GIGANTEA interaction partners in short-day Arabidopsis rosettes at ZT11

GIGANTEA (GI) is a plant-specific protein of the circadian system that controls flowering through interactions with F-box proteins such as FKF1 and ZEITLUPE. Epitope-tagged GI (GI-3xFLAG-6His, expressed from the 35S promoter in the gi-2 mutant) was purified in two affinity steps from rosettes harvested 11 h after dawn. Under the 8 h photoperiod used, this sampling time falls in the dark. Purifications from wild-type rosettes collected at several times of day are the comparison.

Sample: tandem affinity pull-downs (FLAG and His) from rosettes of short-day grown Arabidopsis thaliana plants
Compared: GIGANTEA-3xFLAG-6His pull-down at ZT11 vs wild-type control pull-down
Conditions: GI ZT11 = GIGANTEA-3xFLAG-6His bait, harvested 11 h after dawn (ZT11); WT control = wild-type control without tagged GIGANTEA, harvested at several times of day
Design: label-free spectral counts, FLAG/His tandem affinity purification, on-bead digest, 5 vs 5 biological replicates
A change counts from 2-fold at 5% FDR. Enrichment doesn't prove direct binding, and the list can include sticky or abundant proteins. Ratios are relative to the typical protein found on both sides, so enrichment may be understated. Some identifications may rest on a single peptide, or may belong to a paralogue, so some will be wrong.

Of 659 proteins compared, 6 were enriched.

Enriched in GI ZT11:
Symbol,Description,Factor,Same direction in
GI,Protein GIGANTEA,40×,5/5
ADO1,Adagio protein 1,33×,5/5

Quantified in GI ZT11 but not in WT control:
Gene,Protein,Replicates detected
ADO2,Adagio protein 2,5/5
UBP12,Ubiquitin C-terminal hydrolase 12,5/5
RPS27AA,Ubiquitin-ribosomal protein eS31z fusion protein,5/5
ADO3,Adagio protein 3,5/5

All three members of the ZEITLUPE family co-purify with GI: ZTL (ADO1), LKP2 (ADO2) and FKF1 (ADO3), which share a LOV blue-light-sensing domain, an F-box and kelch repeats. UBP12, a deubiquitinase, and ubiquitin are also enriched.